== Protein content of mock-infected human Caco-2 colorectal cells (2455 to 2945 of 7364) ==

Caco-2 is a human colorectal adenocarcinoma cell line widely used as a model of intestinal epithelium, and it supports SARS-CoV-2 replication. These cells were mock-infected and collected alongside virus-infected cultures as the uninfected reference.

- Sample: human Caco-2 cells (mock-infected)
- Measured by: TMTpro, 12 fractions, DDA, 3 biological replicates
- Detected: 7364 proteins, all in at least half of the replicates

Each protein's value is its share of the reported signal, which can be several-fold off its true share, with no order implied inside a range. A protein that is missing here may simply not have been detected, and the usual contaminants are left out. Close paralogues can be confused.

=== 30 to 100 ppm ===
- AACS
- ABCC1
- ACP2
- ACTN2
- ADPGK
- AGFG2
- AGMAT
- AGPAT2
- AK1
- AKAP13
- AKR1C3
- ALCAM
- ALG1
- AMACR
- ANAPC1
- ANKFY1
- ANXA9
- AP2S1
- APOL2
- APOO
- APP
- APPL2
- ARFGEF1
- ARHGAP12
- ARHGEF16
- ARID2
- ARIH1
- ARMC10
- ARMC6
- ASL
- ASPSCR1
- ATAD2
- ATG3
- ATP13A3
- ATP5ME
- ATP5MF
- ATP6V1F
- ATP6V1G1
- ATRX
- BAZ2A
- BCAS2
- BCL9L
- BDH1
- BIRC6
- BOD1L1
- BPTF
- BRAT1
- BROX
- BUD31
- C1orf198
- C21orf33
- C6orf132
- CAPG
- CCDC93
- CCNT1
- CD276
- CD47
- CD81
- CDC123
- CDC40
- CDC42BPB
- CDK12
- CENPF
- CFAP20
- CHCHD6
- CHD2
- CHEK1
- CHMP1B
- CIAO1
- CKS1B
- CLASP2
- CLIC3
- CLPP
- CMBL
- CMSS1
- CNNM3
- COASY
- COG1
- COG2
- COG4
- COL18A1
- COPG2
- COQ9
- COX15
- COX20
- COX7A2
- CPSF3
- CPSF4
- CRELD2
- CRIP1
- CSK
- CSTF2T
- CTCF
- CTSE
- CTSZ
- CWC22
- CWC27
- CXCL5
- CYBA
- DCAF1
- DCTN4
- DCUN1D1
- DECR2
- DHX37
- DHX8
- DIABLO
- DICER1
- DIP2B
- DNAJC11
- DOCK7
- DPF2
- EARS2
- EDC3
- EEFSEC
- EI24
- EIF2B3
- ELOVL1
- ELP1
- ENOPH1
- EPB41L5
- EPN1
- EPS15L1
- ERCC3
- ERCC6L
- ERG28
- EXOC2
- EXOC5
- EXOSC1
- EXOSC3
- EXOSC5
- EXOSC6
- EXOSC8
- FAF1
- FAHD1
- FAM83B
- FAM83H
- FAM98A
- FAR1
- FASTKD5
- FBXO22
- FDXR
- FIS1
- FOXRED1
- FREM2
- FTO
- FUT8
- GAA
- GABARAP
- GABARAPL2
- GALNT3
- GCA
- GCHFR
- GFM2
- GIGYF2
- GINS4
- GLRX5
- GLYR1
- GM2A
- GMPPA
- GNA13
- GNL3L
- GNPNAT1
- GOLGA5
- GOLIM4
- GOLM1
- GOLPH3
- GOPC
- GOSR1
- GOSR2
- GRK2
- GRN
- GSK3B
- GXYLT1
- GYS1
- H1-2
- H1-4
- H2AC21
- H3C1
- HACD2
- HDHD3
- HERC4
- HMCES
- HMGCL
- HMGN3
- HNMT
- IFIT1
- IMPA2
- INPPL1
- INTS1
- IPO8
- ISYNA1
- ITM2B
- ITPR2
- ITPRID2
- ITSN1
- KAT7
- KDM2A
- KIF11
- KIF13B
- KIF3B
- KIFC1
- KIN
- KPNA6
- KYAT3
- LAMTOR1
- LAS1L
- LCLAT1
- LGALS8
- LMAN2L
- LMF2
- LRP1
- LSM12
- LSM14A
- LSM4
- LYZ
- MAD1L1
- MAN2C1
- MAP1S
- MAP2K2
- MAP3K20
- MAPK4
- MARVELD3
- MED14
- MEPCE
- MET
- MGAT1
- MGMT
- MIA2
- MIEN1
- MMAB
- MME
- MOB4
- MON2
- MPHOSPH8
- MRPL17
- MRPL22
- MRPL40
- MRPL58
- MRPS26
- MRPS30
- MRPS6
- MTA1
- MTARC1
- NAA25
- NAPRT
- NARS2
- NCAM1
- NCOR2
- NDUFA11
- NDUFA13
- NDUFA8
- NDUFAF2
- NDUFAF4
- NDUFB11
- NDUFB6
- NDUFB9
- NDUFS8
- NDUFV2
- NEK7
- NELFA
- NELFCD
- NELFE
- NEMF
- NF1
- NF2
- NGDN
- NIF3L1
- NKRF
- NOP16
- NOP9
- NOSIP
- NPC1
- NQO1
- NRCAM
- NT5C3A
- NUDCD2
- NUP58
- OARD1
- OAS1
- OGFOD1
- ORC2
- OSBPL3
- OSBPL9
- PACS1
- PAK1
- PALS1
- PALS2
- PBXIP1
- PCCA
- PCIF1
- PDCL3
- PDE12
- PDLIM7
- PDPR
- PEX14
- PFDN4
- PHF14
- PI4KA
- PIK3R4
- PKP4
- PLBD2
- PLCB3
- PLCG1
- PLD3
- PLEKHA7
- PMM2
- PMVK
- POLD2
- POLD3
- POLR2E
- POLR2L
- POLRMT
- PON2
- PPIL4
- PPP1R10
- PPP1R9B
- PPP2R5D
- PPP4C
- PPP4R1
- PPP4R2
- PPP4R3A
- PRC1
- PREB
- PRORP
- PRPS1
- PRPSAP2
- PRSS23
- PSMD10
- PTCD1
- PTK2
- PTPA
- PTPRK
- PTRH2
- PUS7
- PVR
- PWP1
- RAB12
- RAB22A
- RAB25
- RAB3D
- RAB8B
- RABGGTA
- RANBP3
- RAP1A
- RAVER1
- RBBP5
- RBBP6
- RBM12B
- RBM26
- RBM42
- RBM47
- RBM6
- RCOR1
- REEP3
- REEP6
- RHOT2
- RHPN2
- RNPS1
- RPRD2
- RPS6KA1
- RRP7A
- RRP9
- RTKN
- RTN4IP1
- RWDD1
- S100A4
- SAAL1
- SAR1B
- SARG
- SCAMP2
- SCAMP3
- SCARB1
- SCD
- SCIN
- SCPEP1
- SEC11A
- SEPHS1
- SEPTIN8
- SF3B6
- SH2D4A
- SH3BGRL2
- SIRT1
- SKIC2
- SKP2
- SLC25A20
- SLC27A2
- SLC27A4
- SLC30A1
- SLC35A4
- SLC35B2
- SMAP1
- SMARCAD1
- SMARCB1
- SMYD5
- SNRPE
- SPATS2
- SPCS3
- SPECC1
- SPECC1L
- SPEN
- SPG7
- SREK1
- SRPK1
- SRSF11
- SRSF2
- SSR1
- SSU72
- STAM
- STAMBP
- STARD3
- STRBP
- STRN3
- STX12
- STX18
- SUGP1
- SUZ12
- TACC1
- TATDN1
- TBC1D13
- TBC1D15
- TBK1
- TFB2M
- TFCP2
- TGFBI
- THOC6
- TIA1
- TIAL1
- TIMM17B
- TIMM9
- TK1
- TMCO1
- TMEM11
- TMEM120A
- TMEM30A
- TMEM70
- TMSB10
- TMTC3
- TMX3
- TOE1
- TOMM7
- TRAPPC2L
- TRAPPC3
- TRIOBP
- TRMT1L
- TSPAN8
- TSR2
- TTC27
- TTN
- TUBG1
- TXNL4A
- TYMS
- UAP1
- UBA52
- UBE2A
- UBE2D1
- UBE2O
- UBE3A
- UBLCP1
- UBXN4
- UFSP2
- UHRF1
- UIMC1
- UQCRQ
- URB1
- USP15
- USP48
- UTP11
- UTP18
- UTP25
- VAC14
- VAMP7
- VAMP8
- VARS2
- VPS16
- VPS45
- VPS53
- VRK2
- VTA1
- WAPL
- WASF2
- WASHC5
- WDR26
- WRNIP1
- XPNPEP3
- YTHDC1
- YTHDF3
- YY1
- ZC3H11A
- ZC3H4
- ZMAT2
- ZNF185